Title: Interfascicular matrix versus fascicles in human Achilles tendon from middle-aged donors

Laser microdissection was used to separate the interfascicular matrix, the cell-rich layer binding tendon fascicles together, from the collagen-rich fascicles themselves in Achilles tendons from donors aged 31 to 58. Proteins from the two regions were compared by label-free LC-MS/MS.

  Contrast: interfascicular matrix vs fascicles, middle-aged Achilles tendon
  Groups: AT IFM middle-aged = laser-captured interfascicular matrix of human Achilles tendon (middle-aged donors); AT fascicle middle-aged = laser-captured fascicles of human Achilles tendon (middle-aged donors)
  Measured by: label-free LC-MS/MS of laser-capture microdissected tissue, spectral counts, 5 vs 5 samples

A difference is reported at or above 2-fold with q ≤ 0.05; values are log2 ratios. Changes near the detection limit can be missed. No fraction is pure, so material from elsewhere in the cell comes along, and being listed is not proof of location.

Of 243 proteins compared, 6 were higher and 1 lower in “AT IFM middle-aged” than in “AT fascicle middle-aged”.

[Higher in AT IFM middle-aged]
gene_name,protein_id,log2_ratio,consistent_replicates
LMNA,P02545,+3.3,5/5
ANXA2,P07355,+2.4,5/5
GSN,P06396,+2.0,5/5
ACTB,P60709,+1.5,5/5

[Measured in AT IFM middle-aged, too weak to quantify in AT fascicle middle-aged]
gene,accession,replicates_detected
HSPG2,P98160,5/5
FLNA,P21333,4/5

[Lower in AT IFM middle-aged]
gene_name,protein_id,log2_ratio,consistent_replicates
CILP2,Q8IUL8,-2.8,5/5

Proteins higher in the interfascicular matrix are mostly cellular (lamin A/C, actin, gelsolin, annexin A2, filamin-A) or basement membrane (perlecan), reflecting its higher cell and vessel content. CILP2, a matrix protein associated with the collagen-dense fascicles, is lower.